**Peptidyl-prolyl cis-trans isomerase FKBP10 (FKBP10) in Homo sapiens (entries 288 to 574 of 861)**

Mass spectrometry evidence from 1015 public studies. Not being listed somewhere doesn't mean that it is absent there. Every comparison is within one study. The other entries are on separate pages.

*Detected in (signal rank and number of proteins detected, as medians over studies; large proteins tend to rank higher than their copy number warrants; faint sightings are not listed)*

- iPSC-derived cardiomyocyte differentiation culture: no. 940 of 4400 (1 study)
- low-grade serous ovarian carcinoma cell lines: no. 1100 of 5500 (1 study)
- H1792 cells: no. 770 of 2900 (1 study)
- urothelial tumor cells: no. 870 of 3700 (1 study)
- cerebral organoids: no. 1100 of 5400 (9 studies, middle half 670 to 1400)
- HEK293T cells: no. 1100 of 5300 (46 studies, middle half 600 to 1500)
- HSC-6 cells: no. 830 of 3200 (1 study)
- HEK293T cells (Homo sapiens with Human immunodeficiency virus 1): no. 410 of 800 (1 study)
- endothelial cells: no. 960 of 4300 (1 study)
- KYSE-270 cells: no. 1300 of 8300 (1 study)
- Ewing sarcoma cells: no. 1300 of 7300 (1 study)
- BT-20 cells: no. 1100 of 6000 (2 studies, 720 to 1600)
- iPS cells: no. 860 of 3400 (5 studies, 720 to 1000)
- iPSC-derived neuronal cells: no. 1300 of 7600 (1 study)
- C-28/I2 cells: no. 940 of 3800 (1 study)
- 786-O cells: no. 660 of 1900 (2 studies, 630 to 690)
- KM12SM cells: no. 1200 of 6700 (1 study)
- brain organoids (Homo sapiens with Oropouche virus): no. 1100 of 5200 (1 study)
- SH-SY5Y cells: no. 1300 of 7100 (14 studies, middle half 930 to 1600)
- pancreatic neuroendocrine neoplasm: no. 1300 of 7000 (1 study)
- BLM cells: no. 1400 of 7700 (1 study)
- OE19 cells: no. 880 of 3200 (1 study)
- Caki-1 cells: no. 730 of 2200 (3 studies, 340 to 1300)
- WM-266-4 cells: no. 780 of 2500 (1 study)
- NCI-H23 cells: no. 1200 of 6100 (2 studies, 1100 to 1300)
- JHOC-5 cells: no. 1300 of 6900 (2 studies, 1200 to 1500)
- liver spheroids: no. 1200 of 5900 (1 study)
- QH cells: no. 940 of 3500 (1 study)
- esophagus: no. 980 of 3800 (2 studies, 410 to 1600)
- SW1990 cells: no. 1300 of 7000 (1 study)
- H9 embryonic stem cells: no. 1100 of 4600 (1 study)
- PSN1 cells: no. 1500 of 8900 (1 study)
- NLF cells: no. 960 of 3600 (1 study)
- amniotic fluid cells: no. 830 of 2700 (1 study)
- Caki-2 cells: no. 920 of 3300 (1 study)
- IGROV1 cells: no. 1200 of 5200 (1 study)
- oral squamous cell carcinoma: no. 1100 of 4600 (1 study)
- Panc-1 cells: no. 990 of 3800 (8 studies, middle half 870 to 1200)
- iPSC-derived macrophages: no. 1300 of 6100 (2 studies, 800 to 1700)
- MFM223 and MDA-MB-231 cells: no. 1300 of 6900 (1 study)
- 22Rv1 cells: no. 1200 of 5100 (9 studies, middle half 1000 to 1300)
- LGG275 astrocytoma cells: no. 1200 of 5300 (1 study)
- intracellular in epithelial cells (Pseudomonas aeruginosa with Homo sapiens): no. 1100 of 4200 (1 study)
- ABC-1 cells: no. 940 of 3300 (1 study)
- iPSC-derived neurons: no. 1400 of 6900 (5 studies, 640 to 3600)
- breast: no. 1300 of 5900 (3 studies, 1100 to 1800)
- SU.86.86 cells: no. 1500 of 7900 (1 study)
- NBL-S cells: no. 1000 of 3900 (1 study)
- ACHN cells: no. 980 of 3400 (1 study)
- bronchial epithelial cells (Homo sapiens with Severe acute respiratory syndrome coronavirus 2): no. 1200 of 5400 (1 study)
- KM12L4a cells: no. 1300 of 5600 (1 study)
- HMEC-1 cells: no. 970 of 3300 (1 study)
- T24 cells: no. 1100 of 4400 (4 studies, 900 to 1300)
- bronchial epithelial cells: no. 1200 of 5500 (1 study)
- Mast97 cells: no. 1600 of 8700 (1 study)
- A549 cells: no. 1400 of 6200 (29 studies, middle half 1000 to 1700)
- retinal pigment epithelium: no. 1500 of 7100 (1 study)
- tumor: no. 1400 of 6200 (1 study)
- colorectal tumor: no. 1200 of 5100 (4 studies, 1100 to 2400)
- urothelial tumoroids: no. 1100 of 3800 (1 study)
- HBEC3-KT cells: no. 1200 of 4600 (1 study)
- bronchial epithelial cells (Homo sapiens with Severe acute respiratory syndrome-related coronavirus): no. 1300 of 5400 (1 study)
- MDA-MB-415 cells: no. 1100 of 4000 (1 study)
- medulloblastoma: no. 1500 of 7700 (2 studies, 850 to 2200)
- iPSC-derived dopaminergic neurons: no. 1700 of 8800 (1 study)
- KM12C cells: no. 1500 of 6800 (1 study)
- 1411H cells: no. 810 of 2100 (1 study)
- A549 cells (Homo sapiens with Simian adenovirus Y25 with Severe acute respiratory syndrome coronavirus 2): no. 1400 of 6400 (1 study)
- pancreatic stroma: no. 800 of 2000 (1 study)
- RPTEC/TERT1 cells: no. 1000 of 3300 (2 studies, 840 to 1200)
- HEK293T cells (Homo sapiens with Human immunodeficiency virus 2): no. 520 of 820 (1 study)
- colon: no. 1400 of 5800 (2 studies, 290 to 2500)
- colorectal cancer organoids: no. 1400 of 6300 (2 studies, 1100 to 1800)
- carotid atherosclerotic plaque: no. 1000 of 3000 (2 studies, 960 to 1000)
- renal proximal tubular epithelial cells (Homo sapiens with BK polyomavirus): no. 1600 of 7500 (1 study)
- MCF-7 cells: no. 1400 of 6200 (16 studies, middle half 790 to 2300)
- renal proximal tubular epithelial cells: no. 1600 of 7500 (1 study)
- glioblastoma stem cells: no. 1000 of 2900 (2 studies, 720 to 1300)
- VM-Cub-1 cells: no. 910 of 2400 (1 study)
- 451Lu cells: no. 1200 of 4000 (1 study)
- MDA-MB-435 cells: no. 840 of 2000 (1 study)
- pluripotent stem cell-derived neurons: no. 1200 of 4100 (1 study)
- prostate tumor xenograft: no. 730 of 1500 (1 study)
- OVCAR-8 cells: no. 1500 of 6000 (3 studies, 720 to 1500)
- synovial membrane: no. 1600 of 7000 (1 study)
- HepAD38 cells: no. 1300 of 4400 (1 study)
- SK-BR-3 cells: no. 1400 of 5700 (2 studies, 930 to 2000)
- SW620 cells: no. 1600 of 6700 (4 studies, 1000 to 2100)
- HEL cells: no. 1400 of 5500 (1 study)
- HT-29 cells: no. 1700 of 7500 (5 studies, 1600 to 4200)
- stem cell-derived islets: no. 1300 of 4700 (1 study)
- KBM-7 cells: no. 1700 of 7500 (1 study)
- OV81.2 cells: no. 1700 of 7200 (1 study)
- thoracic aorta: no. 1600 of 6800 (1 study)
- LUHMES cells: no. 1400 of 4700 (2 studies, 1300 to 1400)
- Huh7 xenograft tumor (Homo sapiens with Mus musculus): no. 1300 of 4400 (1 study)
- K029A cells: no. 1600 of 6600 (1 study)
- A1847 cells: no. 1300 of 4400 (1 study)
- PNT1A cells: no. 1500 of 5300 (1 study)
- A549 cells (Homo sapiens with Human adenovirus C serotype 5): no. 1500 of 5600 (1 study)
- MEL202 R625G-DEG cells: no. 1800 of 7900 (1 study)
- pancreatic β-like cell spheroids: no. 970 of 2400 (1 study)
- Ewing sarcoma xenograft tumors (Homo sapiens with Mus musculus): no. 1500 of 5600 (1 study)
- cortical organoids: no. 1400 of 4900 (4 studies, 800 to 4000)
- mitral valve: no. 1100 of 3000 (1 study)
- BeWo b30 cells: no. 1300 of 4000 (1 study)
- SNU-387 cells: no. 1600 of 6300 (2 studies, 1200 to 2100)
- HGEK-16 gingival keratinocytes (Homo sapiens with Aggregatibacter aphrophilus): no. 1200 of 3300 (1 study)
- A549 cells (Homo sapiens with Severe acute respiratory syndrome coronavirus 2): no. 1400 of 4500 (3 studies, 1400 to 1500)
- iPSC-derived retinal pigment epithelium: no. 1800 of 7600 (1 study)
- hepatocyte-like cells: no. 1200 of 3300 (1 study)
- HGEK-16 gingival keratinocytes (Homo sapiens with Aggregatibacter actinomycetemcomitans): no. 1200 of 3300 (1 study)
- MDA-MB-231 cells: no. 1500 of 4800 (12 studies, middle half 900 to 2900)
- Hs 766T cells: no. 1100 of 2400 (2 studies, 880 to 1200)
- placenta: no. 860 of 1600 (3 studies, 290 to 880)
- sonicate fluid: no. 1100 of 2700 (1 study)
- HGEK-16 gingival keratinocytes (Homo sapiens with Aggregatibacter aphrophilus with Aggregatibacter actinomycetemcomitans): no. 1300 of 3300 (1 study)
- T47D cells: no. 1300 of 3800 (7 studies, 820 to 1600)
- lung tumor: no. 1500 of 4700 (5 studies, 920 to 2200)
- iPSC-derived midbrain dopaminergic neurons: no. 1800 of 6800 (2 studies, 100 to 3500)
- luminal progenitor cells: no. 1700 of 5800 (1 study)
- SW480 cells: no. 1800 of 6700 (8 studies, middle half 1600 to 1900)
- Merkel cell carcinoma xenograft tumor (Homo sapiens with Mus musculus): no. 2300 of 11000 (1 study)
- melanoma tumor: no. 1200 of 2700 (1 study)
- patient-derived glioblastoma cells: no. 1400 of 4100 (1 study)
- colon cancer cells: no. 1800 of 6100 (1 study)
- H226 cells: no. 1300 of 3100 (1 study)
- HGEK-16 gingival keratinocytes: no. 1300 of 3100 (1 study)
- HPAF-II cells: no. 1200 of 2700 (3 studies, 1000 to 1300)
- H1975 cells: no. 1300 of 3000 (1 study)
- decidua: no. 1000 of 1900 (1 study)
- Huh7 cells (Homo sapiens with Dengue virus): no. 990 of 1800 (1 study)
- GAMG cells: no. 2000 of 7000 (2 studies, 1900 to 2100)
- Huh7 cells (Homo sapiens with Poliovirus): no. 1000 of 1800 (1 study)
- JSQ-3 cells: no. 1400 of 3300 (1 study)
- RKO cells: no. 1700 of 5200 (9 studies, middle half 1700 to 1900)
- NCI-H1975 cells: no. 1800 of 5500 (2 studies, 1700 to 1800)
- LN-18 cells: no. 1100 of 2300 (1 study)
- A549-ACE2 cells (Homo sapiens with Severe acute respiratory syndrome-related coronavirus): no. 1800 of 5700 (1 study)
- H4 neuroglioma cells: no. 1400 of 3500 (1 study)
- NT2-D1 cells: no. 1700 of 4800 (1 study)
- cultured cancer cells: no. 2200 of 8300 (1 study)
- MAST109 cells: no. 2300 of 8700 (1 study)
- telencephalic organoids: no. 1900 of 5900 (1 study)
- gingiva: no. 930 of 1400 (1 study)
- U251 cells: no. 1800 of 5400 (3 studies, 1200 to 2000)
- liver metastasis: no. 2100 of 7000 (1 study)
- breast tumor: no. 1600 of 3900 (6 studies, 1400 to 1900)
- gastric tumor stroma: no. 980 of 1500 (1 study)
- prostate tumor orthograft (Homo sapiens with Mus musculus): no. 1400 of 3000 (1 study)
- skin: no. 1500 of 3600 (8 studies, middle half 880 to 2100)
- SUIT-2 cells: no. 1200 of 2300 (2 studies, 1000 to 1400)
- medulloblastoma tumor: no. 2300 of 8300 (1 study)
- C-33 A cells: no. 940 of 1400 (1 study)
- VCaP cells: no. 2000 of 6300 (2 studies)
- femoral artery: no. 1500 of 3600 (1 study)
- Caco-2 cells (Homo sapiens with Severe acute respiratory syndrome coronavirus 2): no. 1800 of 5100 (4 studies, 1400 to 2400)
- lung: no. 2000 of 5800 (5 studies, 740 to 2500)
- bile duct: no. 1800 of 4600 (1 study)
- SCaBER cells: no. 1900 of 5400 (1 study)
- A549 cells (Homo sapiens with Influenza B virus): no. 1900 of 5300 (1 study)
- SNU-423 cells: no. 2100 of 6600 (1 study)
- temporal artery: no. 1700 of 4200 (1 study)
- SW48 cells: no. 1500 of 3400 (1 study)
- HFE cells: no. 1100 of 1700 (1 study)
- exocrine pancreas parenchyma: no. 1300 of 2500 (1 study)
- HCC1937 cells: no. 1700 of 4100 (1 study)
- HEL92.1.7 cells: no. 2000 of 5800 (1 study)
- adrenal gland: no. 2200 of 6900 (2 studies, 2200 to 2300)
- double-positive cells: no. 2100 of 5800 (1 study)
- podocytes: no. 1400 of 2700 (2 studies)
- brain: no. 2000 of 5500 (2 studies, 1100 to 2900)
- OVCAR-3 cells: no. 2500 of 8700 (2 studies, 1700 to 3400)
- skull: no. 2000 of 5100 (1 study)
- pancreatic tumor stroma: no. 1200 of 1900 (1 study)
- Caco-2 cells: no. 2000 of 5200 (5 studies, 1500 to 3100)
- HPDE cells: no. 1400 of 2500 (1 study)
- SCC13 cells: no. 1800 of 4400 (1 study)
- induced neurons: no. 2100 of 5900 (5 studies, 1100 to 2800)
- placental villi (Homo sapiens with Zika virus): no. 1600 of 3200 (1 study)
- thyroid gland: no. 1800 of 4100 (2 studies)
- ChiPS4 cells: no. 1800 of 3900 (1 study)
- ECRF24 cells: no. 1600 of 3300 (1 study)
- pancreas: no. 2300 of 6400 (2 studies, 1800 to 2800)
- mammary epithelial and breast cancer cell lines: no. 1900 of 4300 (1 study)
- CHME3 cells: no. 1800 of 3800 (1 study)
- SW480 and SW620 cells: no. 1700 of 3700 (1 study)
- left ventricle: no. 2400 of 6700 (2 studies, 2200 to 2600)
- HCCLM3 cells: no. 2200 of 5800 (1 study)
- CHP-212 cells: no. 1300 of 1900 (1 study)
- keratinocytes: no. 1900 of 4000 (3 studies, 1000 to 2600)
- C3A cells: no. 1700 of 3400 (1 study)
- HFE145 cells: no. 1500 of 2400 (1 study)
- MDA-MB-231-LM2 cells: no. 2200 of 5600 (1 study)
- meningioma: no. 1400 of 2100 (1 study)
- HCT116 cells: no. 2300 of 6000 (22 studies, middle half 2000 to 2600)
- NCI-H292 cells: no. 2300 of 6000 (1 study)
- differentiated neurons: no. 1700 of 3200 (1 study)
- pancreatic cancer cell lines: no. 1800 of 3500 (1 study)
- craniopharyngioma: no. 1800 of 3600 (1 study)
- LNCaP AI cells: no. 2500 of 6700 (1 study)
- metastatic tumor: no. 1400 of 2100 (1 study)
- NCI-H1650 cells: no. 1800 of 3300 (1 study)
- KCNR cells: no. 2900 of 8700 (1 study)
- skin tumor: no. 2500 of 6500 (1 study)
- intestine: no. 1600 of 2600 (1 study)
- anterior lens capsule: no. 2400 of 5500 (1 study)
- 143B cells: no. 2200 of 4500 (1 study)
- CFPAC-1 cells: no. 1600 of 2300 (1 study)
- epidermis of skin equivalent: no. 2000 of 3700 (1 study)
- HPAC cells: no. 1600 of 2400 (1 study)
- colon mucosa: no. 2300 of 4900 (1 study)
- IMR-32 cells: no. 1900 of 3200 (1 study)
- MCF10A cells: no. 2700 of 6400 (6 studies, 200 to 5200)
- meninges: no. 1900 of 3100 (1 study)
- infrarenal aorta: no. 1600 of 2300 (1 study)
- LM2 cells: no. 2900 of 7400 (1 study)
- Huh-7 Lunet cells: no. 1800 of 2700 (1 study)
- KM12 cells: no. 2600 of 5500 (2 studies, 1900 to 3200)
- diffuse intrinsic pontine glioma cells: no. 1800 of 2600 (1 study)
- EBC-1 cells: no. 2500 of 5000 (2 studies, 1700 to 3300)
- frontal lobe: no. 1900 of 3000 (1 study)
- urothelial cells: no. 3100 of 7500 (1 study)
- olfactory mucosa: no. 2100 of 3300 (1 study)
- endometrium: no. 2300 of 4000 (1 study)
- urothelial cells (Homo sapiens with BK polyomavirus): no. 3200 of 7500 (1 study)
- transplanted colon organoids: no. 3000 of 6700 (1 study)
- heart: no. 1900 of 2800 (1 study)
- SK-MEL-2 cells: no. 3000 of 6600 (1 study)
- liver: no. 2800 of 5800 (4 studies, 1200 to 4500)
- glioblastoma tumor: no. 2100 of 3100 (1 study)
- urinary bladder: no. 2500 of 4600 (1 study)
- neurons: no. 2800 of 5800 (1 study)
- SW1463 cells: no. 3500 of 8600 (1 study)
- cultured breast cell line: no. 3300 of 6900 (1 study)
- DU145 cells: no. 3100 of 6200 (2 studies, 2800 to 3500)
- SET-2 cells: no. 3100 of 5900 (1 study)
- heart left ventricle: no. 3400 of 6800 (2 studies, 3100 to 3700)
- right atrial appendage: no. 2600 of 3900 (1 study)
- CaOV3 cells: no. 3000 of 5000 (1 study)
- Calu-3 cells: no. 3700 of 7400 (1 study)
- Calu-3 cells (Homo sapiens with Severe acute respiratory syndrome coronavirus 2): no. 3700 of 7400 (1 study)
- MDA-MB-468 cells: no. 4600 of 11000 (1 study)
- limbal epithelial stem cells: no. 2800 of 4100 (1 study)
- pelvis: no. 3300 of 5400 (1 study)
- Capan-2 cells: no. 3200 of 4900 (1 study)
- Burkitt lymphoma tumor: no. 3200 of 4900 (1 study)
- myocardium: no. 3600 of 6000 (1 study)
- vertebra: no. 3600 of 5700 (1 study)
- testis: no. 3600 of 5700 (1 study)
- exocrine pancreas: no. 3900 of 6700 (1 study)
- left atrium: no. 3600 of 5300 (1 study)
- LS180 cells: no. 5200 of 11000 (1 study)
- trophectoderm-like cells: no. 4800 of 8600 (1 study)
- prefrontal cortex: no. 4800 of 8500 (1 study)
- kidney: no. 4300 of 6400 (1 study)
- K562 cells: no. 4700 of 7700 (2 studies, 4000 to 5300)
- pancreatic islets: no. 4500 of 6900 (1 study)
- Jurkat cells: no. 4900 of 7500 (1 study)
- MCF7 and T47D cells: no. 5100 of 7400 (1 study)

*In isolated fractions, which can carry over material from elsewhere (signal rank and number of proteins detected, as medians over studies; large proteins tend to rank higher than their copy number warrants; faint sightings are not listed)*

- fibroblasts, organelles: no. 99 of 6700 (1 study)
- fibroblasts, organelles (Homo sapiens with Murine respirovirus): no. 100 of 6700 (1 study)
- metastatic melanoma tissue, extracellular vesicles: no. 120 of 6000 (1 study)
- engineered vascular tissue, soluble extract: no. 140 of 8100 (1 study)
- fibroblasts, nucleus (Homo sapiens with Murine respirovirus): no. 140 of 6600 (1 study)
- fibroblasts, nucleus: no. 150 of 6600 (1 study)
- BJ fibroblasts, protein aggregates: no. 76 of 1500 (1 study)
- cancer-associated fibroblasts, culture medium: no. 140 of 4100 (1 study)
- foreskin fibroblasts, cytoplasm: no. 180 of 5900 (1 study)
- fibroblasts, mitochondria: no. 130 of 2300 (1 study)
- ASC52telo cells, extracellular vesicles: no. 160 of 3700 (1 study)
- HEK293T cells, REEP5-positive ER membrane vesicles: no. 170 of 3700 (1 study)
- glioblastoma cells, mitochondria-associated membranes: no. 250 of 7500 (1 study)
- PC-3 cells, extracellular vesicles: no. 180 of 3600 (1 study)
- HEK293F cells, microsomes: no. 200 of 3500 (1 study)
- stem cells from human exfoliated deciduous teeth, culture medium: no. 160 of 2100 (1 study)
- fibroblasts, mitochondria-enriched membranes: no. 200 of 3100 (1 study)
- IMR-90 cells, soluble fraction: no. 300 of 7100 (1 study)
- dental pulp stem cells, culture medium: no. 180 of 2300 (1 study)
- bone marrow mesenchymal stromal cells, culture medium: no. 170 of 1900 (1 study)
- HF-TERT fibroblasts, cell surface (Homo sapiens with human cytomegalovirus): no. 170 of 1700 (1 study)
- kidney organoids, cellular fraction: no. 260 of 4100 (1 study)
- HEK293T cells, SEC61b-positive ER membrane vesicles: no. 170 of 1700 (1 study)
- trophectoderm stem cells, cell surface: no. 150 of 1000 (1 study)
- mesenchymal stromal cells, extracellular vesicles: no. 230 of 2200 (1 study)
- endothelial cell-pericyte junctions, cell-cell junctions: no. 130 of 630 (1 study)
- pancreatic stellate cells, culture medium: no. 260 of 2100 (1 study)